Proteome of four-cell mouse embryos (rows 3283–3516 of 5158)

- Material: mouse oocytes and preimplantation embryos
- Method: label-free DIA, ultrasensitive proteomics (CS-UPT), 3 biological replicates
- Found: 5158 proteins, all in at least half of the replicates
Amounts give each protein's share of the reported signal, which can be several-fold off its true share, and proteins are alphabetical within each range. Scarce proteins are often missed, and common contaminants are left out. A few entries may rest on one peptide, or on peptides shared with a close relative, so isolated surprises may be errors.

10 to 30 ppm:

| gene | protein |
| --- | --- |
| Aak1 | AP2-associated protein kinase 1 |
| Abcb6 | ATP-binding cassette sub-family B member 6 |
| Abl2 | Tyrosine-protein kinase ABL2 |
| Abt1 | Activator of basal transcription 1 |
| Add3 | Gamma-adducin |
| Agpat5 | 1-acyl-sn-glycerol-3-phosphate acyltransferase epsilon |
| Aldh1b1 | Aldehyde dehydrogenase X, mitochondrial |
| Alg1 | Chitobiosyldiphosphodolichol beta-mannosyltransferase |
| Alg13 | UDP-N-acetylglucosamine transferase subunit ALG13 |
| Alg2 | Alpha-1,3/1,6-mannosyltransferase ALG2 |
| Anks1a | Ankyrin repeat and SAM domain-containing protein 1A |
| Arl1 | ADP-ribosylation factor-like protein 1 |
| Ash2l | Set1/Ash2 histone methyltransferase complex subunit ASH2 |
| Atp13a1 | Endoplasmic reticulum transmembrane helix translocase |
| Atpaf1 | ATP synthase mitochondrial F1 complex assembly factor 1 |
| Atxn2 | Ataxin-2 |
| Bik | Bcl-2-interacting killer |
| Brcc3 | Lys-63-specific deubiquitinase BRCC36 |
| Bsdc1 | BSD domain-containing protein 1 |
| Chd1l | Chromodomain-helicase-DNA-binding protein 1-like |
| Chd4 | Chromodomain-helicase-DNA-binding protein 4 |
| Clip1 | CAP-Gly domain-containing linker protein 1 |
| Clp1 | Polyribonucleotide 5'-hydroxyl-kinase Clp1 |
| Cmtm4 | CKLF-like MARVEL transmembrane domain-containing protein 4 |
| Cnpy2 | Protein canopy homolog 2 |
| Cog2 | Conserved oligomeric Golgi complex subunit 2 |
| Cox18 | Cytochrome c oxidase assembly protein COX18, mitochondrial |
| Cpap | Centrosomal P4.1-associated protein |
| Cpsf6 | Cleavage and polyadenylation specificity factor subunit 6 |
| Cr1l | Complement component receptor 1-like protein |
| Crtap | Cartilage-associated protein |
| Ctdp1 | RNA polymerase II subunit A C-terminal domain phosphatase |
| Ctsb | Cathepsin B |
| Cyb561d2 | Transmembrane reductase CYB561D2 |
| Ddx20 | Probable ATP-dependent RNA helicase DDX20 |
| Ddx47 | Probable ATP-dependent RNA helicase DDX47 |
| Ddx56 | Probable ATP-dependent RNA helicase DDX56 |
| Decr1 | 2,4-dienoyl-CoA reductase [(3E)-enoyl-CoA-producing], mitochondrial |
| Dnajc2 | DnaJ homolog subfamily C member 2 |
| Dock1 | Dedicator of cytokinesis protein 1 |
| Dop1a | Protein DOP1A |
| Dppa4 | Developmental pluripotency-associated protein 4 |
| Dr1 | Protein Dr1 |
| Efcab14 | EF-hand calcium-binding domain-containing protein 14 |
| Eif1 | Eukaryotic translation initiation factor 1 |
| Eif2d | Eukaryotic translation initiation factor 2D |
| Eipr1 | EARP and GARP complex-interacting protein 1 |
| Eloa | Elongin-A |
| Emd | Emerin |
| Eml4 | Echinoderm microtubule-associated protein-like 4 |
| Endog | Endonuclease G, mitochondrial |
| Esrp1 | Epithelial splicing regulatory protein 1 |
| Ewsr1 | RNA-binding protein EWS |
| Exosc10 | Exosome complex component 10 |
| Fadd | FAS-associated death domain protein |
| Fam136a | Protein FAM136A |
| Fam13c | Protein FAM13C |
| Fam193a | Protein FAM193A |
| Farp1 | FERM, ARHGEF and pleckstrin domain-containing protein 1 |
| Fdps | Farnesyl pyrophosphate synthase |
| Fmo5 | Flavin-containing monooxygenase 5 |
| Fn3krp | Ketosamine-3-kinase |
| Fnbp4 | Formin-binding protein 4 |
| Frg1 | Protein FRG1 |
| Fxn | Frataxin, mitochondrial |
| Gadd45gip1 | Large ribosomal subunit protein mL64 |
| Gcfc2 | Intron Large complex component GCFC2 |
| Gdpgp1 | GDP-D-glucose phosphorylase 1 |
| Gigyf2 | GRB10-interacting GYF protein 2 |
| Git2 | ARF GTPase-activating protein GIT2 |
| Gldc | Glycine dehydrogenase (decarboxylating), mitochondrial |
| Gnl2 | Nucleolar GTP-binding protein 2 |
| Gtf2a1 | Transcription initiation factor IIA subunit 1 |
| Haus4 | HAUS augmin-like complex subunit 4 |
| Hdac10 | Polyamine deacetylase HDAC10 |
| Hdhd3 | Haloacid dehalogenase-like hydrolase domain-containing protein 3 |
| Hexb | Beta-hexosaminidase subunit beta |
| Hps5 | BLOC-2 complex member HPS5 |
| Hsf2bp | Heat shock factor 2-binding protein |
| Hspa14 | Heat shock 70 kDa protein 14 |
| Htatip2 | Protein HTATIP2 |
| IntS13 | Integrator complex subunit 13 |
| Kctd3 | BTB/POZ domain-containing protein KCTD3 |
| Kras | GTPase KRas |
| Lamp2 | Lysosome-associated membrane glycoprotein 2 |
| Lemd2 | LEM domain-containing protein 2 |
| Lemd3 | Inner nuclear membrane protein Man1 |
| Lima1 | LIM domain and actin-binding protein 1 |
| Luc7l | Putative RNA-binding protein Luc7-like 1 |
| Luc7l2 | Putative RNA-binding protein Luc7-like 2 |
| Luzp1 | Leucine zipper protein 1 |
| Maea | E3 ubiquitin-protein transferase MAEA |
| Map4k2 | Mitogen-activated protein kinase kinase kinase kinase 2 |
| Map4k4 | Mitogen-activated protein kinase kinase kinase kinase 4 |
| Map7 | Ensconsin |
| Mapkap1 | Target of rapamycin complex 2 subunit MAPKAP1 |
| Mastl | Serine/threonine-protein kinase greatwall |
| Med24 | Mediator of RNA polymerase II transcription subunit 24 |
| Med25 | Mediator of RNA polymerase II transcription subunit 25 |
| Med30 | Mediator of RNA polymerase II transcription subunit 30 |
| Mfap1a/Mfap1b | Microfibrillar-associated protein 1A |
| Mib1 | E3 ubiquitin-protein ligase MIB1 |
| Mix23 | Protein MIX23 |
| Mlycd | Malonyl-CoA decarboxylase, mitochondrial |
| Morc3 | MORC family CW-type zinc finger protein 3 |
| Mre11 | Double-strand break repair protein MRE11 |
| Mrpl11 | Large ribosomal subunit protein uL11m |
| Mrpl41 | Large ribosomal subunit protein mL41 |
| Mrpl45 | Large ribosomal subunit protein mL45 |
| Ms4a1 | B-lymphocyte antigen CD20 |
| Mtrex | Exosome RNA helicase MTR4 |
| Mycbp2 | E3 ubiquitin-protein ligase MYCBP2 |
| Myh14 | Myosin-14 |
| Naa25 | N-alpha-acetyltransferase 25, NatB auxiliary subunit |
| Naa38 | N-alpha-acetyltransferase 38, NatC auxiliary subunit |
| Nanos2 | Nanos homolog 2 |
| Ndufa5 | NADH dehydrogenase [ubiquinone] 1 alpha subcomplex subunit 5 |
| Ndufaf3 | NADH dehydrogenase [ubiquinone] 1 alpha subcomplex assembly factor 3 |
| Ndufs6 | NADH dehydrogenase [ubiquinone] iron-sulfur protein 6, mitochondrial |
| Nfatc2ip | NFATC2-interacting protein |
| Nmd3 | 60S ribosomal export protein NMD3 |
| Noc4l | Nucleolar complex protein 4 homolog |
| Ntpcr | Cancer-related nucleoside-triphosphatase homolog |
| Nup50 | Nuclear pore complex protein Nup50 |
| Oser1 | Oxidative stress-responsive serine-rich protein 1 |
| Osgep | tRNA N6-adenosine threonylcarbamoyltransferase |
| P01864 | Ig gamma-2A chain C region secreted form |
| Pacrgl | PACRG-like protein |
| Pacs2 | Phosphofurin acidic cluster sorting protein 2 |
| Paf1 | RNA polymerase II-associated factor 1 homolog |
| Patl1 | Protein PAT1 homolog 1 |
| Pcyt2 | Ethanolamine-phosphate cytidylyltransferase |
| Pdk1 | [Pyruvate dehydrogenase (acetyl-transferring)] kinase isozyme 1, mitochondrial |
| Pelp1 | Proline-, glutamic acid- and leucine-rich protein 1 |
| Pes1 | Pescadillo homolog |
| Pgbd5 | PiggyBac transposable element-derived protein 5 |
| Pigu | GPI-anchor transamidase component PIGU |
| Pik3c2a | Phosphatidylinositol 4-phosphate 3-kinase C2 domain-containing subunit alpha |
| Pip5k1a | Phosphatidylinositol 4-phosphate 5-kinase type-1 alpha |
| Plpbp | Pyridoxal phosphate homeostasis protein |
| Pmm1 | Phosphomannomutase 1 |
| Pole3 | DNA polymerase epsilon subunit 3 |
| Polr2c | DNA-directed RNA polymerase II subunit RPB3 |
| Polr2k | DNA-directed RNA polymerases I, II, and III subunit RPABC4 |
| Ppp1r11 | E3 ubiquitin-protein ligase PPP1R11 |
| Ppp1r16b | Protein phosphatase 1 regulatory inhibitor subunit 16B |
| Ppp4r2 | Serine/threonine-protein phosphatase 4 regulatory subunit 2 |
| Ppp4r3b | Serine/threonine-protein phosphatase 4 regulatory subunit 3B |
| Prmt7 | Protein arginine N-methyltransferase 7 |
| Prpf31 | U4/U6 small nuclear ribonucleoprotein Prp31 |
| Prpf40a | Pre-mRNA-processing factor 40 homolog A |
| Ptges2 | Prostaglandin E synthase 2 |
| Ptp4a2 | Protein tyrosine phosphatase type IVA 2 |
| Pycr2 | Pyrroline-5-carboxylate reductase 2 |
| Rab3a | Ras-related protein Rab-3A |
| Rabep2 | Rab GTPase-binding effector protein 2 |
| Rabgef1 | Rab5 GDP/GTP exchange factor |
| Rad17 | Cell cycle checkpoint protein RAD17 |
| Rad51 | DNA repair protein RAD51 homolog 1 |
| Rbm17 | Splicing factor 45 |
| Rbm28 | RNA-binding protein 28 |
| Rbm38 | RNA-binding protein 38 |
| Rif1 | Telomere-associated protein RIF1 |
| Rimoc1 | RAB7A-interacting MON1-CCZ1 complex subunit 1 |
| Rnf24 | RING finger protein 24 |
| Rpl37a | Large ribosomal subunit protein eL43 |
| Rsc1a1 | Regulatory solute carrier protein family 1 member 1 |
| Rsu1 | Ras suppressor protein 1 |
| Sall4 | Sal-like protein 4 |
| Sart1 | U4/U6.U5 tri-snRNP-associated protein 1 |
| Sdhaf3 | Succinate dehydrogenase assembly factor 3, mitochondrial |
| Sdhd | Succinate dehydrogenase [ubiquinone] cytochrome b small subunit, mitochondrial |
| Senp3 | Sentrin-specific protease 3 |
| Serpinb6 | Serpin B6 |
| Shmt1 | Serine hydroxymethyltransferase, cytosolic |
| Slc11a2 | Natural resistance-associated macrophage protein 2 |
| Slc25a25 | Mitochondrial adenyl nucleotide antiporter SLC25A25 |
| Slc38a10 | Solute carrier family 38 member 10 |
| Slc39a7 | Zinc transporter SLC39A7 |
| Sltm | SAFB-like transcription modulator |
| Smg8 | Nonsense-mediated mRNA decay factor SMG8 |
| Smpd1 | Sphingomyelin phosphodiesterase |
| Spc24 | Kinetochore protein Spc24 |
| Spty2d1 | Protein SPT2 homolog |
| Stim1 | Stromal interaction molecule 1 |
| Stk25 | Serine/threonine-protein kinase 25 |
| Stk4 | Serine/threonine-protein kinase 4 |
| Stmn3 | Stathmin-3 |
| Strn3 | Striatin-3 |
| Stx18 | Syntaxin-18 |
| Sun1 | SUN domain-containing protein 1 |
| Syap1 | Synapse-associated protein 1 |
| Sytl2 | Synaptotagmin-like protein 2 |
| Tanc1 | Protein TANC1 |
| Taok1 | Serine/threonine-protein kinase TAO1 |
| Tbc1d13 | TBC1 domain family member 13 |
| Tbc1d14 | TBC1 domain family member 14 |
| Tdh | L-threonine 3-dehydrogenase, mitochondrial |
| Tdrp | Testis development-related protein |
| Tet3 | Methylcytosine dioxygenase TET3 |
| Tfe3 | Transcription factor E3 |
| Thoc3 | THO complex subunit 3 |
| Thoc5 | THO complex subunit 5 homolog |
| Timm23 | Mitochondrial import inner membrane translocase subunit Tim23 |
| Tmem120a | Transmembrane protein 120A |
| Tmem143 | Transmembrane protein 143 |
| Tp53rkb | EKC/KEOPS complex subunit Tp53rkb |
| Tpm4 | Tropomyosin alpha-4 chain |
| Trim33 | E3 ubiquitin-protein ligase TRIM33 |
| Trim43c | Tripartite motif-containing protein 43C |
| Trip10 | Cdc42-interacting protein 4 |
| Ttc33 | Tetratricopeptide repeat protein 33 |
| Ttl | Tubulin--tyrosine ligase |
| Tut1 | Speckle targeted PIP5K1A-regulated poly(A) polymerase |
| Ubap2l | Ubiquitin-associated protein 2-like |
| Ube2j2 | Ubiquitin-conjugating enzyme E2 J2 |
| Usp36 | Ubiquitin carboxyl-terminal hydrolase 36 |
| Usp4 | Ubiquitin carboxyl-terminal hydrolase 4 |
| Utp25 | U3 small nucleolar RNA-associated protein 25 homolog |
| Utp3 | Something about silencing protein 10 |
| Vps53 | Vacuolar protein sorting-associated protein 53 homolog |
| Wdr20 | WD repeat-containing protein 20 |
| Wdr44 | WD repeat-containing protein 44 |
| Wdsub1 | WD repeat, SAM and U-box domain-containing protein 1 |
| Wwox | WW domain-containing oxidoreductase |
| Wwp2 | NEDD4-like E3 ubiquitin-protein ligase WWP2 |
| Xpo4 | Exportin-4 |
| Xrcc1 | DNA repair protein XRCC1 |
| Yipf3 | Protein YIPF3 |
| Zc3h4 | Zinc finger CCCH domain-containing protein 4 |
| Zdhhc20 | Palmitoyltransferase ZDHHC20 |
| Zmat2 | Zinc finger matrin-type protein 2 |
| Znf207 | BUB3-interacting and GLEBS motif-containing protein ZNF207 |
| Znf451 | E3 SUMO-protein ligase ZNF451 |